Homo sapiens Tetraspanin-8 (TSPAN8) [P19075]

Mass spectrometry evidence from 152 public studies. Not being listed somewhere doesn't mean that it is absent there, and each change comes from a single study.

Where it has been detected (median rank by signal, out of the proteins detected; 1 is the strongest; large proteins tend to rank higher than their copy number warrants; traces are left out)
* Ewing sarcoma cells; no. 42 of 7300 (1 study)
* colon goblet cells; no. 92 of 6800 (1 study)
* intestinal organoid monolayers (Homo sapiens with microbial community); no. 96 of 6300 (1 study)
* transplanted colon organoids; no. 100 of 4700 (1 study)
* SW1463 cells; no. 220 of 8600 (1 study)
* intestine; no. 110 of 2200 (1 study)
* KM12C cells; no. 210 of 6800 (1 study)
* patient-derived tumoroids; no. 260 of 6600 (1 study)
* jejunal enterocytes; no. 290 of 6200 (1 study)
* colorectal adenoma; no. 380 of 5200 (2 studies, 200 to 550)
* OE19 cells; no. 310 of 3200 (1 study)
* KM12SM cells; no. 480 of 6700 (1 study)
* temporal artery; no. 430 of 4200 (1 study)
* colon; no. 470 of 4400 (6 studies, 130 to 2300)
* jejunal enteroids; no. 620 of 6700 (1 study)
* intestinal epithelial cell monolayers; no. 600 of 5500 (1 study)
* liver metastasis; no. 690 of 7000 (1 study)
* enteroids; no. 760 of 6300 (1 study)
* jejunal mucosa; no. 780 of 6400 (1 study)
* LS1034 cells; no. 910 of 7900 (1 study)
* feces (microbial community with Homo sapiens); no. 410 of 1600 (1 study)
* occipital artery; no. 670 of 4200 (1 study)
* pancreatic tumor; no. 920 of 7600 (3 studies, 460 to 1400)
* white matter; no. 670 of 3600 (3 studies, 300 to 3200)
* ascending colon; no. 570 of 2300 (1 study)
* bile; no. 560 of 2000 (2 studies, 410 to 700)
* gastric cancer cell lines; no. 1100 of 7500 (1 study)
* AGS cells; no. 900 of 5300 (3 studies, 800 to 1900)
* colon mucosa; no. 780 of 3700 (2 studies, 360 to 1200)
* semen; no. 460 of 1300 (2 studies, 280 to 630)
* 3D intestinal model (Homo sapiens with Entamoeba histolytica); no. 480 of 1200 (1 study)
* LS180 cells; no. 1600 of 11000 (1 study)
* rectal cancer; no. 990 of 4000 (1 study)
* substantia nigra; no. 1200 of 5200 (1 study)
* colon organoids; no. 930 of 3300 (3 studies, 120 to 1300)
* seminal plasma; no. 450 of 780 (1 study)
* Calu-3 cells; no. 1400 of 7400 (2 studies, 1200 to 1600)
* aortic valve; no. 1000 of 3800 (1 study)
* prostate tumor orthograft (Homo sapiens with Mus musculus); no. 930 of 3000 (1 study)
* Calu-3 cells (Homo sapiens with Severe acute respiratory syndrome coronavirus 2); no. 1500 of 7400 (3 studies, 1400 to 2300)
* metastatic pancreatic ductal adenocarcinoma tumor; no. 1500 of 7000 (1 study)
* HPAF-II cells; no. 1200 of 3800 (2 studies, 720 to 1600)
* 3D intestinal model; no. 630 of 1100 (1 study)
* ileum; no. 1200 of 3500 (1 study)
* LS174T cells; no. 1600 of 6000 (1 study)
* colorectal tumor; no. 1500 of 5100 (4 studies, 700 to 1800)
* sperm; no. 1400 of 3600 (6 studies, 810 to 2500)
* sputum; no. 1000 of 1800 (1 study)
* HT-29 cells; no. 1900 of 6800 (5 studies, 510 to 3200)
* PC-3 cells; no. 2300 of 7200 (4 studies, 1600 to 3000)
* coronary artery smooth muscle cells; no. 1600 of 3700 (2 studies, 1500 to 1800)
* choroid plexus organoids; no. 2100 of 6300 (1 study)
* Caco-2 cells; no. 2000 of 5200 (3 studies, 1300 to 2700)
* prostate cancer organoids; no. 2400 of 7100 (1 study)
* decidua; no. 1300 of 1900 (1 study)
* brainstem; no. 1900 of 4000 (1 study)
* Caco-2 cells (Homo sapiens with Severe acute respiratory syndrome coronavirus 2); no. 2400 of 6300 (2 studies, 2000 to 2900)
* pancreatic duct-like organoids; no. 2200 of 5200 (2 studies, 1600 to 2800)
* esophagus; no. 2400 of 5900 (2 studies, 700 to 4000)
* liver; no. 2100 of 4900 (7 studies, 1700 to 3800)
* prostate; no. 2100 of 4700 (2 studies, 1600 to 2600)
* DLD-1 cells; no. 2600 of 6600 (5 studies, 1500 to 4800)
* exocrine pancreas; no. 2500 of 5800 (2 studies, 1900 to 3100)
* AsPC-1 cells; no. 2200 of 4000 (3 studies, 1000 to 2600)
* hepatocytes; no. 2300 of 4300 (2 studies, 2200 to 2400)
* mitral valve; no. 2000 of 3000 (1 study)
* H441 cells; no. 3100 of 7600 (1 study)
* MFM223 and MDA-MB-231 cells; no. 3100 of 6900 (1 study)
* KM12 cells; no. 3000 of 6700 (1 study)
* pancreatic cancer cell lines; no. 2200 of 3500 (1 study)
* pancreatic stellate cells; no. 2400 of 4200 (1 study)
* KGN cells; no. 2400 of 4100 (1 study)
* colorectal cancer organoids; no. 3000 of 6200 (1 study)
* KM12L4a cells; no. 2900 of 5600 (1 study)
* ovarian tumor; no. 3100 of 6400 (1 study)
* VCaP cells; no. 3100 of 6300 (2 studies, 2600 to 3700)
* HPAC cells; no. 3200 of 6100 (1 study)
* retinal pigment epithelium; no. 3500 of 7100 (1 study)
* urinary bladder; no. 2900 of 4600 (1 study)
* Ewing sarcoma xenograft tumors (Homo sapiens with Mus musculus); no. 3300 of 5600 (1 study)
* GP2d cells; no. 3500 of 6200 (1 study)
* prostate cancer cells; no. 4700 of 9600 (1 study)
* SNU-C5 cells (Homo sapiens with Escherichia coli); no. 4600 of 9100 (1 study)
* TT cells; no. 4400 of 8100 (1 study)
* SNU-C5 cells; no. 4400 of 8000 (1 study)
* valve interstitial cells; no. 4400 of 7600 (1 study)
* thoracic aorta; no. 4600 of 6800 (1 study)
* prefrontal cortex; no. 5300 of 8500 (1 study)
* PSN1 cells; no. 5900 of 8900 (1 study)

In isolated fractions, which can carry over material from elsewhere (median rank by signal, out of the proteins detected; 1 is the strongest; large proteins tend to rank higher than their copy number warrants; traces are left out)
* LoVo cells, extracellular vesicles; no. 93 of 2000 (1 study)
* amniotic fluid, extracellular vesicles; no. 140 of 3400 (3 studies, 37 to 220)
* AGS cells, extracellular vesicles; no. 110 of 1400 (1 study)
* lung, extracellular vesicles; no. 160 of 1800 (1 study)
* AGS cells, extracellular vesicles (Homo sapiens with Helicobacter pylori); no. 160 of 1600 (1 study)
* brain white matter, myelin; no. 300 of 4600 (1 study)
* Caco-2 cells, membranes; no. 320 of 2600 (1 study)
* Caco-2 cells, extracellular vesicles; no. 260 of 1700 (1 study)
* COLO 205 cells, extracellular vesicles; no. 340 of 2100 (1 study)
* urine, extracellular vesicles; no. 330 of 1700 (3 studies, 290 to 780)
* HT-29 cells, extracellular vesicles; no. 510 of 2300 (1 study)
* HT-29 cells, culture medium; no. 640 of 2200 (1 study)
* A549 cells, early endosomes (Homo sapiens with Influenza A virus); no. 1400 of 7400 (1 study)
* LS1034 cells, culture medium; no. 1400 of 5700 (1 study)
* A549 cells, late endosomes (Homo sapiens with Influenza A virus); no. 1800 of 7200 (1 study)
* engineered vascular tissue, soluble extract; no. 2100 of 8100 (1 study)

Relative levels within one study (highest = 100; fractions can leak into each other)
* stomach cancer cell lines 100, large intestine cancer cell lines 81, autonomic ganglia cancer cell lines 26, bone cancer cell lines 17, down to upper aerodigestive tract cancer cell lines 4
* HT-29 cells 100, RKO cells 1, induced pluripotent stem cells 1
* TT cells 100, KYSE-270 cells 26, SU.86.86 cells 4
* Caco-2 cells membranes 100
* HuH-1 cells 100, PLC/PRF/5 cells 58, SNU-387 cells 11, Hep3B cells 10
* AsPC-1 cells 100, HPAC cells 46, PANC-1 cells 2
* HuH-1 cells 100, PLC/PRF/5 cells 57, SNU-387 cells 11, Hep3B cells 10
* fractions of DiFi cells: extracellular vesicles 100, heavy extracellular vesicles 21, non-vesicular fraction 4

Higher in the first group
* human 22Rv1 prostate cancer cells vs human RWPE-1 benign prostate epithelial cells | 22Rv1 prostate cancer cells vs benign RWPE-1 cells, both in MEM | quantified only in 22Rv1 (n=3)
* microdissected parenchymal regions of pancreas from pancreatic ductal adenocarcinoma patients | neoplastic parenchyma vs histologically healthy acinar parenchyma | 45-fold (n=9)
* human jejunal enteroids derived from adult stem cells | basal-out suspension culture vs Matrigel culture, both in differentiation medium for 6 days | 3.1-fold (n=4)
* human jejunal enteroids derived from adult stem cells | apical-out suspension culture vs Matrigel culture, both in differentiation medium for 6 days | 2.9-fold (n=4)
* human MDA-MB-231 breast cancer cells | palbociclib (7 days) vs DMSO, in serum-containing medium | 2.6-fold (n=2)
* human MDA-MB-231 breast cancer cells | palbociclib (7 days) vs DMSO, serum-free medium for the last 24 h | 2-fold (n=3)
* pancreatic cells differentiated in vitro from human embryonic stem cell line HUES8 | day 59 duct-like organoids vs day 13 pancreatic progenitors | 32-fold (n=3)
* human PC3 prostate cancer cells vs human RWPE-1 benign prostate epithelial cells | PC3 prostate cancer cells vs benign RWPE-1 cells, both in MEM | quantified only in PC3 (n=3)
* laser-microdissected cells from formalin-fixed prostate tissue of a patient with signet ring cell carcinoma | signet ring carcinoma cells vs non-cancerous epithelial cells | 6-fold (n=3)
* human PSN1 pancreatic cancer cells | JNJ-64619178 plus indisulam (96 h) vs DMSO | 1.7-fold (n=8)
* human SW1222 colorectal cancer cells | hypoxia vs normoxia, both at pH 7.4 | 3.9-fold (n=3)
* human SW1222 colorectal cancer cells | hypoxia vs normoxia, both at pH 6.4 | 2.4-fold (n=3)

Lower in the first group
* extracellular vesicles isolated from human amniotic fluid | term vs second trimester gestation | 6.8-fold (n=6)
* extracellular vesicles isolated from the interstitium of human colon tissue | colon tumour vs non-tumour mucosa | 4.1-fold (n=10)
* human HCCLM3 hepatocellular carcinoma cells | TGFB1 (10 ng/mL, 48 h) vs untreated | 1.8-fold (n=3)
* human HT-29 colorectal adenocarcinoma cells | 25 µM mitragynine (24 h) vs DMSO vehicle | 2-fold (n=5)
* human KM-12 colorectal cancer cells | 100 nM CG-428 (2 h) vs DMSO | 3.4-fold (n=3)
* early-stage non-small cell lung cancer tumours | squamous cell carcinoma vs adenocarcinoma | 2.2-fold (n=32)
* human PC-3 prostate cancer cells | β-boswellic acid (50 µM, 48 h) vs untreated | 2.2-fold (n=3)
* human induced pluripotent stem cell-derived retinal pigment epithelium monolayers | 12 h after enzymatic dissociation vs undissociated monolayer | 1.3-fold (n=3)
* human induced pluripotent stem cell-derived retinal pigment epithelium monolayers | 48 h after enzymatic dissociation vs undissociated monolayer | 1.8-fold (n=3)
* human SH-SY5Y neuroblastoma cells | differentiated vs undifferentiated, wild type | quantified only in Undiff WT (n=3)
* vastus lateralis skeletal muscle of adult men | long-term endurance training vs untrained, in men | 1.6-fold (n=9)
* full-thickness skin biopsies from leg wounds of healthy older adults | 2 days after wounding vs 1 day after wounding | 1.7-fold (n=14)
* full-thickness skin biopsies from leg wounds of healthy older adults | 7 days after wounding vs 1 day after wounding | 3.1-fold (n=14)
* urine of people in living kidney transplantation | recipients 4 weeks after transplantation vs donors before transplantation | 4.6-fold (n=23)

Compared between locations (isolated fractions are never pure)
* conditioned medium of human DiFi colorectal cancer cells | exomeres vs extracellular vesicle pellet, 2D culture | 4.6-fold lower (n=3)
* conditioned medium of human DiFi colorectal cancer cells | supermeres vs extracellular vesicle pellet, 2D culture | quantified only in EV pellet 2D (n=3)
* conditioned medium of human DiFi colorectal cancer cells | supermeres vs extracellular vesicle pellet, 3D culture | quantified only in EV pellet 3D (n=3)
* conditioned medium of human DiFi colorectal cancer cells grown in a 3D hollow-fiber bioreactor | heavy EVs vs small EVs | 2.1-fold lower (n=4)
* conditioned medium of human DiFi colorectal cancer cells grown in a 3D hollow-fiber bioreactor | non-vesicular fraction vs small EVs | 53-fold lower (n=4)
* Homo sapiens | HT-29 cells vs iPSCs | 130-fold higher (n=3)
* Homo sapiens | ductal organoids vs exocrine tissue | 35-fold higher (n=2)
* Homo sapiens | islets vs exocrine tissue, non-pregnant | 1.8-fold lower (n=6)